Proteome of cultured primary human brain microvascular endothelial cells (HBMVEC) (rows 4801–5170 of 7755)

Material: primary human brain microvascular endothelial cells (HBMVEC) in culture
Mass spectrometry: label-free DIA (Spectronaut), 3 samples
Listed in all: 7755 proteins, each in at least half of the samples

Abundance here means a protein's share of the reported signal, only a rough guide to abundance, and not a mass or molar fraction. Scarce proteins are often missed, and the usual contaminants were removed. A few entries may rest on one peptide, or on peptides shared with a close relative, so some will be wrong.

SMIM12 [Q96EX1]: 17 ppm; DNAJB14 [Q8TBM8]: 17 ppm; TSPYL5 [Q86VY4]: 17 ppm; LNPK [Q9C0E8]: 17 ppm; TRIM65 [Q6PJ69]: 17 ppm; IRF9 [Q00978]: 17 ppm; MICALL1 [Q8N3F8]: 17 ppm; RNGTT [O60942]: 17 ppm; CHFR [Q96EP1]: 17 ppm; SLC17A5 [Q9NRA2]: 17 ppm; TLE3 [Q04726]: 17 ppm; CRIM1 [Q9NZV1]: 17 ppm; MBD1 [Q9UIS9]: 17 ppm; KNSTRN [Q9Y448]: 17 ppm; BAD [Q92934]: 17 ppm; SNX8 [Q9Y5X2]: 17 ppm; TMEM59 [Q9BXS4]: 17 ppm; CNOT11 [Q9UKZ1]: 17 ppm; NSD2 [O96028]: 17 ppm; LIX1L [Q8IVB5]: 17 ppm; BCL7A [Q4VC05]: 17 ppm; TRIM5 [Q9C035]: 17 ppm; FN3K [Q9H479]: 17 ppm; PIK3R1 [P27986]: 17 ppm; VPS41 [P49754]: 17 ppm; RAB3B [P20337]: 17 ppm; CBLL1 [Q75N03]: 17 ppm; BLOC1S5 [Q8TDH9]: 17 ppm; TLE5 [Q08117]: 17 ppm.
TRAPPC8 [Q9Y2L5]: 17 ppm; ARFGEF3 [Q5TH69]: 17 ppm; SNRK [Q9NRH2]: 17 ppm; TMEM154 [Q6P9G4]: 17 ppm; BAG4 [O95429]: 17 ppm; MPDU1 [O75352]: 17 ppm; SRBD1 [Q8N5C6]: 17 ppm; KIN [O60870]: 17 ppm; TNPO2 [O14787]: 17 ppm; RHBDF1 [Q96CC6]: 17 ppm; TOR3A [Q9H497]: 17 ppm; TSPYL1 [Q9H0U9]: 17 ppm; TUBAL3 [A6NHL2]: 17 ppm; FLI1 [Q01543]: 17 ppm; MYL9 [P24844]: 17 ppm; ME3 [Q16798]: 17 ppm; DNAJC17 [Q9NVM6]: 17 ppm; PKIA [P61925]: 17 ppm; FAM210A [Q96ND0]: 17 ppm; ACSL1 [P33121]: 17 ppm; RAB31 [Q13636]: 17 ppm; SEMA6B [Q9H3T3]: 17 ppm; PINX1 [Q96BK5]: 17 ppm; ACTR1B [P42025]: 17 ppm; ADAMTS9 [Q9P2N4]: 17 ppm; CNOT6L [Q96LI5]: 17 ppm; MTMR1 [Q13613]: 17 ppm; MTCL1 [Q9Y4B5]: 17 ppm; MED24 [O75448]: 17 ppm.
UBE2F [Q969M7]: 17 ppm; CERS5 [Q8N5B7]: 17 ppm; GGACT [Q9BVM4]: 17 ppm; L2HGDH [Q9H9P8]: 17 ppm; SIRT5 [Q9NXA8]: 17 ppm; ZC3H7A [Q8IWR0]: 17 ppm; CLDND1 [Q9NY35]: 17 ppm; USP13 [Q92995]: 17 ppm; CDC45 [O75419]: 17 ppm; MOB2 [Q70IA6]: 17 ppm; SLC26A2 [P50443]: 17 ppm; PIP5K1A [Q99755]: 17 ppm; NCOR1 [O75376]: 17 ppm; EEF2K [O00418]: 17 ppm; MIEF1 [L0R8F8]: 17 ppm; POLR3F [Q9H1D9]: 17 ppm; CD320 [Q9NPF0]: 17 ppm; TXLNG [Q9NUQ3]: 17 ppm; HERC1 [Q15751]: 17 ppm; CCDC59 [Q9P031]: 17 ppm; SMAD1 [Q15797]: 17 ppm; MSRA [Q9UJ68]: 17 ppm; SLC4A7 [Q9Y6M7]: 17 ppm; ATP6V0A2 [Q9Y487]: 17 ppm; PDZD11 [Q5EBL8]: 17 ppm; RPAP2 [Q8IXW5]: 17 ppm; PPIL2 [Q13356]: 17 ppm; MYO10 [Q9HD67]: 17 ppm; PET117 [Q6UWS5]: 17 ppm.
INTS12 [Q96CB8]: 17 ppm; LPCAT3 [Q6P1A2]: 17 ppm; PGGT1B [P53609]: 17 ppm; YTHDC2 [Q9H6S0]: 17 ppm; RPGR [Q92834]: 17 ppm; AGA [P20933]: 17 ppm; ALG9 [Q9H6U8]: 17 ppm; C19orf47 [Q8N9M1]: 17 ppm; CDC42EP4 [Q9H3Q1]: 17 ppm; ABCB6 [Q9NP58]: 17 ppm; FBN2 [P35556]: 17 ppm; MMGT1 [Q8N4V1]: 17 ppm; MALSU1 [Q96EH3]: 17 ppm; GINS2 [Q9Y248]: 17 ppm; TLN2 [Q9Y4G6]: 17 ppm; DDX3Y [O15523]: 17 ppm; SP3 [Q02447]: 17 ppm; GPN1 [Q9HCN4]: 17 ppm; BORCS7 [Q96B45]: 16 ppm; COX14 [Q96I36]: 16 ppm; ATPAF2 [Q8N5M1]: 16 ppm; BORCS6 [Q96GS4]: 16 ppm; GGT5 [P36269]: 16 ppm; JTB [O76095]: 16 ppm; FUNDC2 [Q9BWH2]: 16 ppm; TRMT61A [Q96FX7]: 16 ppm; STARD13 [Q9Y3M8]: 16 ppm; GSTT2/GSTT2B [P0CG29]: 16 ppm; MRPL20 [Q9BYC9]: 16 ppm.
MARK3 [P27448]: 16 ppm; CYB561D2 [O14569]: 16 ppm; TRIM47 [Q96LD4]: 16 ppm; ACY1 [Q03154]: 16 ppm; APPL2 [Q8NEU8]: 16 ppm; HINT3 [Q9NQE9]: 16 ppm; LACTB2 [Q53H82]: 16 ppm; TMEM51 [Q9NW97]: 16 ppm; SIAE [Q9HAT2]: 16 ppm; CDK11A [Q9UQ88]: 16 ppm; TMEM185B [Q9H7F4]: 16 ppm; ADARB1 [P78563]: 16 ppm; TKFC [Q3LXA3]: 16 ppm; GPALPP1 [Q8IXQ4]: 16 ppm; ORMDL2 [Q53FV1]: 16 ppm; MT-CYB [P00156]: 16 ppm; ANKRD13A [Q8IZ07]: 16 ppm; SCARF1 [Q14162]: 16 ppm; C8orf33 [Q9H7E9]: 16 ppm; RBSN [Q9H1K0]: 16 ppm; POLR2I [P36954]: 16 ppm; JMJD1C [Q15652]: 16 ppm; HAX1 [O00165]: 16 ppm; PLEKHA1 [Q9HB21]: 16 ppm; SBF1 [O95248]: 16 ppm; NUDT15 [Q9NV35]: 16 ppm; RAB29 [O14966]: 16 ppm; ASPM [Q8IZT6]: 16 ppm; CYBRD1 [Q53TN4]: 16 ppm.
SMCR8 [Q8TEV9]: 16 ppm; CKAP2 [Q8WWK9]: 16 ppm; UPRT [Q96BW1]: 16 ppm; ELAPOR2 [A8MWY0]: 16 ppm; POLD3 [Q15054]: 16 ppm; OSTM1 [Q86WC4]: 16 ppm; SMIM15 [Q7Z3B0]: 16 ppm; PHF2 [O75151]: 16 ppm; MRM1 [Q6IN84]: 16 ppm; HIGD1A [Q9Y241]: 16 ppm; ABCD4 [O14678]: 16 ppm; NSRP1 [Q9H0G5]: 16 ppm; DENND3 [A2RUS2]: 16 ppm; ZFYVE26 [Q68DK2]: 16 ppm; ATP8B1 [O43520]: 16 ppm; SLC38A1 [Q9H2H9]: 16 ppm; ARFIP2 [P53365]: 16 ppm; MZT2A [Q6P582]: 16 ppm; MRPL21 [Q7Z2W9]: 16 ppm; VEPH1 [Q14D04]: 16 ppm; POLR3A [O14802]: 16 ppm; SMC6 [Q96SB8]: 16 ppm; NDUFAF7 [Q7L592]: 16 ppm; QTRT2 [Q9H974]: 16 ppm; PCYOX1L [Q8NBM8]: 16 ppm; CSNK1G2 [P78368]: 16 ppm; BTN2A1 [Q7KYR7]: 16 ppm; TNFRSF10A [O00220]: 16 ppm; SFT2D3 [Q587I9]: 16 ppm.
YAP1 [P46937]: 16 ppm; DVL2 [O14641]: 16 ppm; CENPE [Q02224]: 16 ppm; AK4 [P27144]: 16 ppm; DGKH [Q86XP1]: 16 ppm; GTPBP6 [O43824]: 16 ppm; STMN2 [Q93045]: 16 ppm; TIMM29 [Q9BSF4]: 16 ppm; MTFR1L [Q9H019]: 16 ppm; ADGRG6 [Q86SQ4]: 16 ppm; ARMC9 [Q7Z3E5]: 16 ppm; EHBP1L1 [Q8N3D4]: 16 ppm; GPR89A/GPR89B [B7ZAQ6]: 16 ppm; SREK1IP1 [Q8N9Q2]: 16 ppm; RNF115 [Q9Y4L5]: 16 ppm; KIDINS220 [Q9ULH0]: 16 ppm; ETS1 [P14921]: 16 ppm; BOD1L1 [Q8NFC6]: 16 ppm; CHEK1 [O14757]: 16 ppm; ROBO1 [Q9Y6N7]: 16 ppm; AKAP1 [Q92667]: 16 ppm; MOB3A [Q96BX8]: 16 ppm; DGAT1 [O75907]: 16 ppm; TSPAN5 [P62079]: 16 ppm; MDK [P21741]: 16 ppm; METTL9 [Q9H1A3]: 16 ppm; ST6GALNAC3 [Q8NDV1]: 16 ppm; MRPL16 [Q9NX20]: 16 ppm; AFAP1L1 [Q8TED9]: 16 ppm.
POP4 [O95707]: 16 ppm; TVP23C/TVP23B [Q96ET8]: 16 ppm; TCP11L1 [Q9NUJ3]: 16 ppm; DPH5 [Q9H2P9]: 16 ppm; FAM234A [Q9H0X4]: 16 ppm; TASOR [Q9UK61]: 16 ppm; SGMS2 [Q8NHU3]: 16 ppm; ACYP2 [P14621]: 16 ppm; NFKBIE [O00221]: 16 ppm; FANCI [Q9NVI1]: 16 ppm; MCM10 [Q7L590]: 16 ppm; IVNS1ABP [Q9Y6Y0]: 16 ppm; SUOX [P51687]: 16 ppm; SACS [Q9NZJ4]: 16 ppm; FCHSD1 [Q86WN1]: 16 ppm; MAP3K20 [Q9NYL2]: 16 ppm; VIRMA [Q69YN4]: 16 ppm; PBX2 [P40425]: 16 ppm; CLCN7 [P51798]: 16 ppm; TRAPPC6B [Q86SZ2]: 16 ppm; NUP42 [O15504]: 16 ppm; DPH3 [Q96FX2]: 15 ppm; CDK13 [Q14004]: 15 ppm; TSEN15 [Q8WW01]: 15 ppm; C5orf22 [Q49AR2]: 15 ppm; GAN [Q9H2C0]: 15 ppm; XPO6 [Q96QU8]: 15 ppm; HDHD2 [Q9H0R4]: 15 ppm; EED [O75530]: 15 ppm.
TRPC4AP [Q8TEL6]: 15 ppm; SELENBP1 [Q13228]: 15 ppm; MX1 [P20591]: 15 ppm; TP53I11 [O14683]: 15 ppm; DPP8 [Q6V1X1]: 15 ppm; YIPF3 [Q9GZM5]: 15 ppm; UBASH3B [Q8TF42]: 15 ppm; FNBP1 [Q96RU3]: 15 ppm; RBP3 [P10745]: 15 ppm; PUM2 [Q8TB72]: 15 ppm; THOC7 [Q6I9Y2]: 15 ppm; COMMD8 [Q9NX08]: 15 ppm; LMCD1 [Q9NZU5]: 15 ppm; MAPKAPK2 [P49137]: 15 ppm; CXXC1 [Q9P0U4]: 15 ppm; DCTN5 [Q9BTE1]: 15 ppm; EHMT2 [Q96KQ7]: 15 ppm; PTPRB [P23467]: 15 ppm; SLBP [Q14493]: 15 ppm; CFAP298 [P57076]: 15 ppm; PSMB9 [P28065]: 15 ppm; RIF1 [Q5UIP0]: 15 ppm; MED12 [Q93074]: 15 ppm; ARG2 [P78540]: 15 ppm; APBB1 [O00213]: 15 ppm; SEC22A [Q96IW7]: 15 ppm; GNL3L [Q9NVN8]: 15 ppm; VEZT [Q9HBM0]: 15 ppm; MAN1A2 [O60476]: 15 ppm.
PPP2R5B [Q15173]: 15 ppm; PARP10 [Q53GL7]: 15 ppm; KIAA0319L [Q8IZA0]: 15 ppm; PLGRKT [Q9HBL7]: 15 ppm; TRIM41 [Q8WV44]: 15 ppm; INPP5D [Q92835]: 15 ppm; FBXO30 [Q8TB52]: 15 ppm; XPNPEP3 [Q9NQH7]: 15 ppm; EXTL2 [Q9UBQ6]: 15 ppm; ASB9 [Q96DX5]: 15 ppm; CCNDBP1 [O95273]: 15 ppm; POLB [P06746]: 15 ppm; KCTD5 [Q9NXV2]: 15 ppm; ARB2A [Q8WUF8]: 15 ppm; CREB3 [O43889]: 15 ppm; POLR3E [Q9NVU0]: 15 ppm; BNIP3L [O60238]: 15 ppm; DHX8 [Q14562]: 15 ppm; YAE1 [Q9NRH1]: 15 ppm; NHSL2 [Q5HYW2]: 15 ppm; ZFP36L1 [Q07352]: 15 ppm; POFUT2 [Q9Y2G5]: 15 ppm; SMG9 [Q9H0W8]: 15 ppm; HDHD3 [Q9BSH5]: 15 ppm; STIM2 [Q9P246]: 15 ppm; TAF10 [Q12962]: 15 ppm; VTI1A [Q96AJ9]: 15 ppm; RFX1 [P22670]: 15 ppm; KIF4B [Q2VIQ3]: 15 ppm.
LRRC20 [Q8TCA0]: 15 ppm; POM121 [Q96HA1]: 15 ppm; THUMPD3 [Q9BV44]: 15 ppm; SYT11 [Q9BT88]: 15 ppm; GKAP1 [Q5VSY0]: 15 ppm; DPP4 [P27487]: 15 ppm; USP16 [Q9Y5T5]: 15 ppm; LTBR [P36941]: 15 ppm; TNRC6A [Q8NDV7]: 15 ppm; PPHLN1 [Q8NEY8]: 15 ppm; CUEDC2 [Q9H467]: 15 ppm; HTT [P42858]: 15 ppm; ING3 [Q9NXR8]: 15 ppm; PIP4P2 [Q8N4L2]: 15 ppm; ERCC6L [Q2NKX8]: 15 ppm; CARD11 [Q9BXL7]: 15 ppm; CARD19 [Q96LW7]: 15 ppm; ABCB11 [O95342]: 15 ppm; RETREG2 [Q8NC44]: 15 ppm; Mgu [P10746]: 15 ppm; SLC49A4 [Q96SL1]: 15 ppm; ZMYM4 [Q5VZL5]: 15 ppm; AMMECR1 [Q9Y4X0]: 15 ppm; PPM1B [O75688]: 15 ppm; HMBS [P08397]: 15 ppm; DNTTIP1 [Q9H147]: 15 ppm; MECP2 [P51608]: 15 ppm; IGFBP7 [Q16270]: 15 ppm; FCF1 [Q9Y324]: 15 ppm.
ITCH [Q96J02]: 15 ppm; ZFP91 [Q96JP5]: 15 ppm; POLD2 [P49005]: 15 ppm; FAM136A [Q96C01]: 15 ppm; GUSB [P08236]: 15 ppm; NAGLU [P54802]: 15 ppm; DENND4A [Q7Z401]: 15 ppm; INPP4A [Q96PE3]: 15 ppm; BCL9L [Q86UU0]: 15 ppm; MRPS12 [O15235]: 15 ppm; RBM19 [Q9Y4C8]: 15 ppm; MAGED1 [Q9Y5V3]: 15 ppm; LCMT1 [Q9UIC8]: 15 ppm; UBE2S [Q16763]: 15 ppm; LPIN1 [Q14693]: 15 ppm; PYCR3 [Q53H96]: 15 ppm; CACTIN [Q8WUQ7]: 15 ppm; VMA12 [Q8N511]: 15 ppm; SULT1A1 [P50225]: 15 ppm; WWC2 [Q6AWC2]: 15 ppm; AKTIP [Q9H8T0]: 15 ppm; PDCD1LG2 [Q9BQ51]: 15 ppm; C2orf76 [Q3KRA6]: 15 ppm; WDFY3 [Q8IZQ1]: 14 ppm; ABL1 [P00519]: 14 ppm; TRAV12-3 [A0A0B4J271]: 14 ppm; NFYB [P25208]: 14 ppm; DSTYK [Q6XUX3]: 14 ppm; TCF4 [P15884]: 14 ppm.
SESTD1 [Q86VW0]: 14 ppm; OS9 [Q13438]: 14 ppm; RNF113A [O15541]: 14 ppm; B3GAT3 [O94766]: 14 ppm; DUSP15 [Q9H1R2]: 14 ppm; CASK [O14936]: 14 ppm; RHBDD2 [Q6NTF9]: 14 ppm; WDR13 [Q9H1Z4]: 14 ppm; CDC6 [Q99741]: 14 ppm; ACSF2 [Q96CM8]: 14 ppm; MFSD10 [Q14728]: 14 ppm; SQLE [Q14534]: 14 ppm; RAB38 [P57729]: 14 ppm; MED20 [Q9H944]: 14 ppm; TMEM201 [Q5SNT2]: 14 ppm; NHSL1 [Q5SYE7]: 14 ppm; WIZ [O95785]: 14 ppm; MRPS26 [Q9BYN8]: 14 ppm; DTNBP1 [Q96EV8]: 14 ppm; LAMTOR2 [Q9Y2Q5]: 14 ppm; UQCC3 [Q6UW78]: 14 ppm; NOM1 [Q5C9Z4]: 14 ppm.